# MAP3K20 – Mitogen-activated protein kinase kinase kinase 20 in Equus caballus

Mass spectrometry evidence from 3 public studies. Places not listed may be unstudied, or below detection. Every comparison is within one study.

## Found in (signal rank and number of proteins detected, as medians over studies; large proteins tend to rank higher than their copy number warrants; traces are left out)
- left atrium | rank 960 of 4500 (1 study)
- right ventricle | rank 1000 of 4600 (1 study)
- left ventricle | rank 1100 of 4500 (1 study)
- right atrium | rank 1300 of 4800 (1 study)
- articular cartilage | rank 1300 of 3000 (1 study)
- common digital extensor tendon | rank 2000 of 3800 (1 study)
- superficial digital flexor tendon | rank 2200 of 4600 (1 study)
- deep digital flexor tendon | rank 2100 of 3900 (1 study)